# Pseudomonas aeruginosa trkA Trk system potassium uptake protein TrkA

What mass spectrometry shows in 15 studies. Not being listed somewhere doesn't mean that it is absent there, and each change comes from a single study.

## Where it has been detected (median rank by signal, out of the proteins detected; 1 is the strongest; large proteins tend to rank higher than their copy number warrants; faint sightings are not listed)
cultured cells (Pseudomonas aeruginosa with Pseudomonas phage phiKZ)  #740 of 3000 (2 studies, 550 to 930)
cultured cells (Pseudomonas aeruginosa with Pseudomonas phage WCHPA-P1)  #960 of 3400 (1 study)
cultured cells  #940 of 2800 (13 studies, middle half 810 to 1100)
intracellular in epithelial cells (Pseudomonas aeruginosa with Homo sapiens)  #1800 of 4200 (1 study)